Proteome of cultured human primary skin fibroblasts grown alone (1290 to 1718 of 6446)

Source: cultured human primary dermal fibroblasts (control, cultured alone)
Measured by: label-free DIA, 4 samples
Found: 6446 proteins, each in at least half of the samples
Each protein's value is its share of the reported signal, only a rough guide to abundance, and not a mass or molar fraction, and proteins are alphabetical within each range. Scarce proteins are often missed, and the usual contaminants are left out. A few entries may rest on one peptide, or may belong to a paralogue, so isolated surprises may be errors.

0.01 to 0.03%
Medium-chain specific acyl-CoA dehydrogenase, mitochondrial (ACADM); Golgi resident protein GCP60 (ACBD3); Peroxisomal acyl-coenzyme A oxidase 3 (ACOX3); S-adenosylhomocysteine hydrolase-like protein 1 (AHCYL1); Protein AHNAK2 (AHNAK2); Ferroptosis suppressor protein 1 (AIFM2); Aminoacyl tRNA synthase complex-interacting multifunctional protein 2 (AIMP2); Adenylate kinase isoenzyme 5 (AK5); A-kinase anchor protein 12 (AKAP12); AMP deaminase 2 (AMPD2); AP-2 complex subunit alpha-2 (AP2A2); Acylamino-acid-releasing enzyme (APEH); Rho guanine nucleotide exchange factor 2 (ARHGEF2); Armadillo repeat-containing protein 10 (ARMC10); Armadillo repeat-containing X-linked protein 3 (ARMCX3); ATP synthase F(0) complex subunit k, mitochondrial (ATP5MK); V-type proton ATPase subunit S1 (ATP6AP1); V-type proton ATPase 16 kDa proteolipid subunit c (ATP6V0C); V-type proton ATPase subunit H (ATP6V1H); Ataxin-2-like protein (ATXN2L); Dehydrogenase/reductase SDR family member 6 (BDH2); Carbonic anhydrase 12 (CA12); Calcium-regulated heat-stable protein 1 (CARHSP1); Coiled-coil domain-containing protein 34 (CCDC34); CD109 antigen (CD109); Macrosialin (CD68); Charged multivesicular body protein 4b (CHMP4B).
Cytoskeleton-associated protein 5 (CKAP5); Creatine kinase B-type (CKB); Clathrin interactor 1 (CLINT1); Putative lipid scramblase CLPTM1 (CLPTM1); Clustered mitochondria protein homolog (CLUH); COP9 signalosome complex subunit 2 (COPS2); Carboxypeptidase B (CPB1); Cleavage and polyadenylation specificity factor subunit 7 (CPSF7); Very large A-kinase anchor protein (CRYBG3); Cold shock domain-containing protein E1 (CSDE1); Cathepsin K (CTSK); Cullin-4B (CUL4B); NADH-cytochrome b5 reductase 1 (CYB5R1); Lanosterol 14-alpha demethylase (CYP51A1); Dolichyl-diphosphooligosaccharide--protein glycosyltransferase subunit DAD1 (DAD1); Drebrin-like protein (DBNL); Dynactin subunit 1 (DCTN1); Dynactin subunit 4 (DCTN4); Nucleolar RNA helicase 2 (DDX21); ATP-dependent RNA helicase DDX42 (DDX42); Probable ATP-dependent RNA helicase DDX46 (DDX46); DENN domain-containing protein 10 (DENND10); Dehydrogenase/reductase SDR family member 4 (DHRS4); Dehydrogenase/reductase SDR family member 7 (DHRS7); Exosome complex exonuclease RRP44 (DIS3); DnaJ homolog subfamily B member 11 (DNAJB11); DnaJ homolog subfamily C member 3 (DNAJC3).
Dynamin-1-like protein (DNM1L); Developmentally-regulated GTP-binding protein 1 (DRG1); Dystonin (DST); Thymidylate kinase (DTYMK); Dynein light chain Tctex-type 1 (DYNLT1); Elongation factor-like GTPase 1 (EFL1); Eukaryotic translation initiation factor 2A (EIF2A); Eukaryotic translation initiation factor 3 subunit I (EIF3I); Eukaryotic translation initiation factor 4 gamma 2 (EIF4G2); Eukaryotic translation initiation factor 4 gamma 3 (EIF4G3); Emerin (EMD); Protein enabled homolog (ENAH); (Bos taurus) 47 kDa protein (ENSEMBL:ENSBTAP00000024462); Band 4.1-like protein 2 (EPB41L2); Ephrin type-A receptor 2 (EPHA2); Extended synaptotagmin-2 (ESYT2); Protein FAM3C (FAM3C); Fatty acyl-CoA reductase 1 (FAR1); Fibroblast growth factor 2 (FGF2); Peptidyl-prolyl cis-trans isomerase FKBP4 (FKBP4); Peptidyl-prolyl cis-trans isomerase FKBP8 (FKBP8); Protein flightless-1 homolog (FLII); FERM domain-containing protein 6 (FRMD6); Far upstream element-binding protein 3 (FUBP3); RNA-binding protein FXR1 (FXR1); Ras GTPase-activating protein-binding protein 2 (G3BP2); GTPase-activating protein and VPS9 domain-containing protein 1 (GAPVD1).
Transcriptional repressor p66-beta (GATAD2B); Guanylate-binding protein 1 (GBP1); Ribosome-releasing factor 2, mitochondrial (GFM2); Guanine nucleotide-binding protein-like 1 (GNL1); Golgin subfamily A member 3 (GOLGA3); Glutathione S-transferase Mu 3 (GSTM3); Histone H1.10 (H1-10); Hepatoma-derived growth factor (HDGF); HEAT repeat-containing protein 1 (HEATR1); Hepatocyte growth factor-regulated tyrosine kinase substrate (HGS); Putative HLA class I histocompatibility antigen, alpha chain H (HLA-H); High mobility group protein B3 (HMGB3); Hydroxysteroid dehydrogenase-like protein 2 (HSDL2); Interferon-induced protein with tetratricopeptide repeats 5 (IFIT5); Insulin-like growth factor 2 mRNA-binding protein 2 (IGF2BP2); Importin-5 (IPO5); Importin-9 (IPO9); T-cell immunomodulatory protein (ITFG1); Integrin alpha-3 (ITGA3); Integrin alpha-V (ITGAV); ER lumen protein-retaining receptor 3 (KDELR3); Lysine-specific demethylase 3B (KDM3B); Far upstream element-binding protein 2 (KHSRP); KIF-binding protein (KIFBP); Kinesin light chain 1 (KLC1); Importin subunit alpha-1 (KPNA2); Keratin, type I cytoskeletal 18 (KRT18).
Laminin subunit beta-2 (LAMB2); Ragulator complex protein LAMTOR4 (LAMTOR4); Glutathione S-transferase LANCL1 (LANCL1); Delta(14)-sterol reductase LBR (LBR); LEM domain-containing protein 2 (LEMD2); Mitochondrial proton/calcium exchanger protein (LETM1); Phospholysine phosphohistidine inorganic pyrophosphate phosphatase (LHPP); LIM and senescent cell antigen-like-containing domain protein 1 (LIMS1); LIM and cysteine-rich domains protein 1 (LMCD1); Alpha-2-macroglobulin receptor-associated protein (LRPAP1); Leucine-rich repeat-containing protein 47 (LRRC47); Protein LSM12 (LSM12); U6 snRNA-associated Sm-like protein LSm4 (LSM4); Core histone macro-H2A.2 (MACROH2A2); Dolichyl-diphosphooligosaccharide--protein glycosyltransferase subunit MAGT1 (MAGT1); Muscleblind-like protein 1 (MBNL1); DNA replication licensing factor MCM2 (MCM2); DNA replication licensing factor MCM7 (MCM7); Malignant T-cell-amplified sequence 1 (MCTS1); Lactadherin (MFGE8); MOB kinase activator 1A (MOB1A); Mas-related G-protein coupled receptor member F (MRGPRF); Large ribosomal subunit protein bL21m (MRPL21); Large ribosomal subunit protein uL29m (MRPL47); Metastasis-associated protein MTA2 (MTA2); S-methyl-5'-thioadenosine phosphorylase (MTAP); Myb-binding protein 1A (MYBBP1A).
Unconventional myosin-Id (MYO1D); Alpha-soluble NSF attachment protein (NAPA); NEDD4 family-interacting protein 1 (NDFIP1); NEDD4 family-interacting protein 2 (NDFIP2); NADH dehydrogenase [ubiquinone] 1 alpha subcomplex subunit 12 (NDUFA12); NADH dehydrogenase [ubiquinone] 1 alpha subcomplex assembly factor 2 (NDUFAF2); NADH dehydrogenase [ubiquinone] 1 beta subcomplex subunit 10 (NDUFB10); NADH dehydrogenase [ubiquinone] 1 beta subcomplex subunit 9 (NDUFB9); NADH dehydrogenase [ubiquinone] iron-sulfur protein 3, mitochondrial (NDUFS3); NADH dehydrogenase [ubiquinone] iron-sulfur protein 7, mitochondrial (NDUFS7); N-terminal EF-hand calcium-binding protein 2 (NECAB2); Serine/threonine-protein kinase Nek7 (NEK7); Nipped-B-like protein (NIPBL); Protein NipSnap homolog 1 (NIPSNAP1); 28S rRNA (cytosine(4447)-C(5))-methyltransferase (NOP2); NPC intracellular cholesterol transporter 1 (NPC1); Cytosolic purine 5'-nucleotidase (NT5C2); Cleavage and polyadenylation specificity factor subunit 5 (NUDT21); ADP-sugar pyrophosphatase (NUDT5); Nuclear pore complex protein Nup153 (NUP153); Nucleoporin p54 (NUP54); Oxysterol-binding protein-related protein 5 (OSBPL5); Succinyl-CoA:3-ketoacid coenzyme A transferase 1, mitochondrial (OXCT1); Prolyl 3-hydroxylase 3 (P3H3); Pyruvate carboxylase, mitochondrial (PC); Protocadherin gamma-C3 (PCDHGC3); Choline-phosphate cytidylyltransferase A (PCYT1A).
Programmed cell death protein 10 (PDCD10); Programmed cell death protein 5 (PDCD5); Phosphoacetylglucosamine mutase (PGM3); Phosphatidylserine decarboxylase proenzyme, mitochondrial (PISD); Presequence protease, mitochondrial (PITRM1); Plexin-B2 (PLXNB2); Protein PML (PML); Purine nucleoside phosphorylase (PNP); Serine/threonine-protein phosphatase 2A catalytic subunit alpha isoform (PPP2CA); Serine/threonine-protein phosphatase 2A 55 kDa regulatory subunit B alpha isoform (PPP2R2A); Prolyl endopeptidase (PREP); cAMP-dependent protein kinase type II-alpha regulatory subunit (PRKAR2A); Ribose-phosphate pyrophosphokinase 2 (PRPS2); Proteasome subunit beta type-7 (PSMB7); 26S proteasome non-ATPase regulatory subunit 13 (PSMD13); 26S proteasome non-ATPase regulatory subunit 5 (PSMD5); 26S proteasome non-ATPase regulatory subunit 7 (PSMD7); Prostaglandin G/H synthase 1 (PTGS1); Focal adhesion kinase 1 (PTK2); Tyrosine-protein phosphatase non-receptor type 1 (PTPN1); Dihydropteridine reductase (QDPR); Ras-related protein Rab-8B (RAB8B); Ras-related protein Ral-A (RALA); Ran GTPase-activating protein 1 (RANGAP1); RNA-binding protein 25 (RBM25); RNA-binding protein 26 (RBM26); RNA-binding protein 28 (RBM28).
GTP-binding protein Rheb (RHEB); Rho-related GTP-binding protein RhoG (RHOG); RAD50-interacting protein 1 (RINT1); Large ribosomal subunit protein P2 (RPLP2); Regulation of nuclear pre-mRNA domain-containing protein 1A (RPRD1A); Ras-related GTP-binding protein C (RRAGC); Protein S100-A10 (S100A10); Histone deacetylase complex subunit SAP18 (SAP18); Protein SCO1 homolog, mitochondrial (SCO1); Secernin-1 (SCRN1); N-terminal kinase-like protein (SCYL1); Translocation protein SEC63 homolog (SEC63); Serine incorporator 1 (SERINC1); Leukocyte elastase inhibitor (SERPINB1); Splicing factor 1 (SF1); Splicing factor 3A subunit 3 (SF3A3); Solute carrier family 2, facilitated glucose transporter member 1 (SLC2A1); Amino acid transporter heavy chain SLC3A2 (SLC3A2); Equilibrative nucleobase transporter 1 (SLC43A3); Schlafen family member 5 (SLFN5); Structural maintenance of chromosomes protein 1A (SMC1A); U1 small nuclear ribonucleoprotein 70 kDa (SNRNP70); U2 small nuclear ribonucleoprotein A' (SNRPA1); Small nuclear ribonucleoprotein Sm D1 (SNRPD1); Putative small nuclear ribonucleoprotein G-like protein 15 (SNRPGP15/SNRPG); Sorting nexin-1 (SNX1); Sorting nexin-12 (SNX12).
Signal peptidase complex subunit 1 (SPCS1); Signal recognition particle subunit SRP72 (SRP72); Serrate RNA effector molecule homolog (SRRT); Serine/arginine-rich splicing factor 10 (SRSF10); Translocon-associated protein subunit gamma (SSR3); Signal transducer and activator of transcription 2 (STAT2); Stomatin-like protein 2, mitochondrial (STOML2); Succinate--CoA ligase [GDP-forming] subunit beta, mitochondrial (SUCLG2); Nesprin-2 (SYNE2); TBC1 domain family member 17 (TBC1D17); Tubulin-specific chaperone A (TBCA); Transducin beta-like protein 2 (TBL2); Transducin beta-like protein 3 (TBL3); Transcription elongation factor A protein-like 4 (TCEAL4); Transcription elongation regulator 1 (TCERG1); Trimethylguanosine synthase (TGS1); Thyroid hormone receptor-associated protein 3 (THRAP3); Nucleolysin TIAR (TIAL1); Mitochondrial import inner membrane translocase subunit TIM50 (TIMM50); Metalloproteinase inhibitor 3 (TIMP3); Tight junction protein 2 (TJP2); Calcium load-activated calcium channel (TMCO1); Transmembrane emp24 domain-containing protein 2 (TMED2); Transmembrane protein 14C (TMEM14C); Sigma intracellular receptor 2 (TMEM97); 182 kDa tankyrase-1-binding protein (TNKS1BP1); Tensin-3 (TNS3).
Mitochondrial import receptor subunit TOM70 (TOMM70); DNA topoisomerase 2-beta (TOP2B); Torsin-1A (TOR1A); Quinone oxidoreductase PIG3 (TP53I3); Trophoblast glycoprotein (TPBG); Tripeptidyl-peptidase 2 (TPP2); E3 ubiquitin/ISG15 ligase TRIM25 (TRIM25); Thyroid receptor-interacting protein 6 (TRIP6); Elongation factor Ts, mitochondrial (TSFM); Translin (TSN); Tetratricopeptide repeat protein 39C (TTC39C); Tubulin alpha chain-like 3 (TUBAL3); U2 snRNP-associated SURP motif-containing protein (U2SURP); Ubiquitin-conjugating enzyme E2 E1 (UBE2E1); Ubiquitin-conjugating enzyme E2 E3 (UBE2E3/UBE2E2); Ubiquitin-conjugating enzyme E2 Z (UBE2Z); Ubiquitin-protein ligase E3C (UBE3C); U3 small nucleolar RNA-associated protein 14 homolog A (UTP14A); Utrophin (UTRN); Vitamin K epoxide reductase complex subunit 1 (VKORC1); Vacuolar protein sorting-associated protein VTA1 homolog (VTA1); WW domain-binding protein 11 (WBP11); WW domain-binding protein 2 (WBP2); Xaa-Pro aminopeptidase 1 (XPNPEP1); Threonylcarbamoyl-AMP synthase (YRDC); 14-3-3 protein gamma (YWHAG).

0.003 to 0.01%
ATP-binding cassette sub-family E member 1 (ABCE1); Actin-like protein 6A (ACTL6A); Disintegrin and metalloproteinase domain-containing protein 9 (ADAM9); ADP-dependent glucokinase (ADPGK); Acylglycerol kinase, mitochondrial (AGK); Apoptosis-inducing factor 1, mitochondrial (AIFM1); AP-3 complex subunit sigma-1 (AP3S1); Amyloid-beta precursor protein (APP); V-type proton ATPase subunit d 1 (ATP6V0D1); B-cell CLL/lymphoma 7 protein family member C (BCL7C); Bcl-2-associated transcription factor 1 (BCLAF1); Soluble calcium-activated nucleotidase 1 (CANT1).
Calpastatin (CAST); PAT complex subunit CCDC47 (CCDC47); Coiled-coil domain-containing protein 6 (CCDC6); CD9 antigen (CD9); Cell division cycle 5-like protein (CDC5L); CUGBP Elav-like family member 1 (CELF1); Charged multivesicular body protein 5 (CHMP5); H(+)/Cl(-) exchange transporter 3 (CLCN3); Carboxymethylenebutenolidase homolog (CMBL); Protein cornichon homolog 4 (CNIH4); Copine-1 (CPNE1); Copine-8 (CPNE8).
Adapter molecule crk (CRK); Catenin beta-1 (CTNNB1); Catenin delta-1 (CTNND1); Cullin-5 (CUL5); CXXC motif containing zinc binding protein (CZIB); Probable ATP-dependent RNA helicase DDX27 (DDX27); DnaJ homolog subfamily C member 11 (DNAJC11); Aspartyl aminopeptidase (DNPEP); Dedicator of cytokinesis protein 7 (DOCK7); Diphthine methyltransferase (DPH7); Cytoplasmic dynein 1 light intermediate chain 1 (DYNC1LI1); Ethylmalonyl-CoA decarboxylase (ECHDC1).
Extracellular matrix protein 1 (ECM1); Proteasome adapter and scaffold protein ECM29 (ECPAS); Endothelial differentiation-related factor 1 (EDF1); ER membrane protein complex subunit 3 (EMC3); Ephrin type-B receptor 3 (EPHB3); Endoplasmic reticulum-Golgi intermediate compartment protein 1 (ERGIC1); Erlin-1 (ERLIN1); Acyl-CoA 6-desaturase (FADS2); FAS-associated factor 2 (FAF2); Fumarylacetoacetase (FAH); Glutamate--cysteine ligase regulatory subunit (GCLM); Growth hormone-inducible transmembrane protein (GHITM).
Mannose-1-phosphate guanylyltransferase catalytic subunit beta (GMPPB); Golgi-associated PDZ and coiled-coil motif-containing protein (GOPC); COP9 signalosome complex subunit 1 (GPS1); Gasdermin-D (GSDMD); Glutathione reductase, mitochondrial (GSR); GDH/6PGL endoplasmic bifunctional protein (H6PD); Hydroxyacyl-coenzyme A dehydrogenase, mitochondrial (HADH); Histone acetyltransferase type B catalytic subunit (HAT1); Beta-hexosaminidase subunit alpha (HEXA); 3-hydroxyisobutyrate dehydrogenase, mitochondrial (HIBADH); Putative heat shock protein HSP 90-alpha A5 (HSP90AA5P); E3 ubiquitin-protein ligase HUWE1 (HUWE1).
Inositol monophosphatase 1 (IMPA1); Inositol-3-phosphate synthase 1 (ISYNA1); Integrin alpha-1 (ITGA1); Inositol 1,4,5-trisphosphate-gated calcium channel ITPR3 (ITPR3); BTB/POZ domain-containing protein KCTD12 (KCTD12); 3-ketodihydrosphingosine reductase (KDSR); Kynurenine--oxoglutarate transaminase 3 (KYAT3); U6 snRNA-associated Sm-like protein LSm6 (LSM6); Mannan-binding lectin serine protease 1 (MASP1); Methylcrotonoyl-CoA carboxylase subunit alpha, mitochondrial (MCCC1); Methionine aminopeptidase 2 (METAP2); Major facilitator superfamily domain-containing protein 8 (MFSD8).
Transport and Golgi organization protein 1 homolog (MIA3); [F-actin]-monooxygenase MICAL1 (MICAL1); Methylmalonyl-CoA mutase, mitochondrial (MMUT); Large ribosomal subunit protein mL45 (MRPL45); Small ribosomal subunit protein mS34 (MRPS34); Small ribosomal subunit protein uS9m (MRPS9); Mitochondrial carrier homolog 1 (MTCH1); Monofunctional C1-tetrahydrofolate synthase, mitochondrial (MTHFD1L); Interferon-induced GTP-binding protein Mx2 (MX2); Unconventional myosin-Ie (MYO1E); NEDD8-activating enzyme E1 regulatory subunit (NAE1); Nibrin (NBN).
Neutral cholesterol ester hydrolase 1 (NCEH1); NADH dehydrogenase [ubiquinone] 1 alpha subcomplex subunit 11 (NDUFA11); Serine/threonine-protein kinase Nek9 (NEK9); Protein Niban 1 (NIBAN1); NPC intracellular cholesterol transporter 2 (NPC2); Nardilysin (NRDC); Kinetochore-associated protein NSL1 homolog (NSL1); RNA cytosine C(5)-methyltransferase NSUN2 (NSUN2); Nuclear pore complex protein Nup133 (NUP133); UDP-N-acetylglucosamine--peptide N-acetylglucosaminyltransferase 110 kDa subunit (OGT); Oligosaccharyltransferase complex subunit OSTC (OSTC); Mitochondrial import inner membrane translocase subunit TIM16 (PAM16).
Bifunctional 3'-phosphoadenosine 5'-phosphosulfate synthase 1 (PAPSS1); Platelet-derived growth factor receptor beta (PDGFRB); PDZ and LIM domain protein 5 (PDLIM5); ATP-dependent 6-phosphofructokinase, muscle type (PFKM); Phospholipid scramblase 1 (PLSCR1); GDP-fucose protein O-fucosyltransferase 1 (POFUT1); DNA polymerase delta catalytic subunit (POLD1); Peptidyl-prolyl cis-trans isomerase F, mitochondrial (PPIF); Phostensin (PPP1R18); cAMP-dependent protein kinase type II-beta regulatory subunit (PRKAR2B); Pre-mRNA-processing factor 40 homolog A (PRPF40A); Pre-mRNA-processing factor 6 (PRPF6).
Prosaposin (PSAP); 26S proteasome non-ATPase regulatory subunit 9 (PSMD9); Prostaglandin G/H synthase 2 (PTGS2); Tyrosine-protein phosphatase non-receptor type 11 (PTPN11); Periodic tryptophan protein 2 homolog (PWP2); Ras-related protein Rab-11B (RAB11B); Ras-related protein Rab-13 (RAB13); E3 SUMO-protein ligase RanBP2 (RANBP2); RNA-binding protein 15 (RBM15); Transcription factor p65 (RELA); Ribonuclease 4 (RNASE4); Rho-related GTP-binding protein RhoE (RND3).
RNA-binding protein with serine-rich domain 1 (RNPS1); Replication protein A 70 kDa DNA-binding subunit (RPA1); Phosphatidylinositol-3-phosphatase SAC1 (SACM1L); SUMO-activating enzyme subunit 1 (SAE1); Scaffold attachment factor B1 (SAFB); Stromal cell-derived factor 2-like protein 1 (SDF2L1); SEC23-interacting protein (SEC23IP); Methanethiol oxidase (SELENBP1); Serpin B7 (SERPINB7); Splicing factor 3B subunit 2 (SF3B2); Adapter SH3BGRL (SH3BGRL); Nucleotide exchange factor SIL1 (SIL1).
Superkiller complex protein 2 (SKIC2); Proton-coupled zinc antiporter SLC30A1 (SLC30A1); Synaptosomal-associated protein 47 (SNAP47); Small nuclear ribonucleoprotein F (SNRPF); SNW domain-containing protein 1 (SNW1); Sterol O-acyltransferase 1 (SOAT1); Extracellular superoxide dismutase [Cu-Zn] (SOD3); Serine/arginine-rich splicing factor 5 (SRSF5); RNA polymerase II subunit A C-terminal domain phosphatase SSU72 (SSU72); StAR-related lipid transfer protein 9 (STARD9); Starch-binding domain-containing protein 1 (STBD1); Syntaxin-12 (STX12).
Switch-associated protein 70 (SWAP70); Testis-expressed protein 264 (TEX264); THO complex subunit 2 (THOC2); Fructose-2,6-bisphosphatase TIGAR (TIGAR); Metalloproteinase inhibitor 1 (TIMP1); Transmembrane protein 205 (TMEM205); Translationally-controlled tumor protein (TPT1); Tubulin--tyrosine ligase-like protein 12 (TTLL12); Uroporphyrinogen decarboxylase (UROD); Ubiquitin carboxyl-terminal hydrolase 10 (USP10); Vasodilator-stimulated phosphoprotein (VASP); Vacuolar protein sorting-associated protein 33B (VPS33B).
Methylosome protein WDR77 (WDR77); Protein YIF1B (YIF1B); Protein YIPF4 (YIPF4); Protein YIPF5 (YIPF5).